I79_024849 (26S proteasome non-ATPase regulatory subunit 5), Cricetulus griseus

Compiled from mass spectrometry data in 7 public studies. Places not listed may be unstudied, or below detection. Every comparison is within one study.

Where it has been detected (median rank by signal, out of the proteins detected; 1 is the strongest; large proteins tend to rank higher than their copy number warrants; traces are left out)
  CHO cells [rank 260 of 1100 (1 study)]
  CHO-K1 cells [rank 670 of 3000 (5 studies, 180 to 900)]
  CHO-K1GS cells [rank 1100 of 4700 (1 study)]

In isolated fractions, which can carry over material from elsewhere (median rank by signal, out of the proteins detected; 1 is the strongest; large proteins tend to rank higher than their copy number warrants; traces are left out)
  CHO cells, subcellular fractions pooled [rank 940 of 4600 (1 study)]

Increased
  concentrated feed (hyperosmolality) vs control medium addition, day 8 [CHO DP-12 cells in fed-batch suspension culture, day 8]: 1.6-fold (n=4)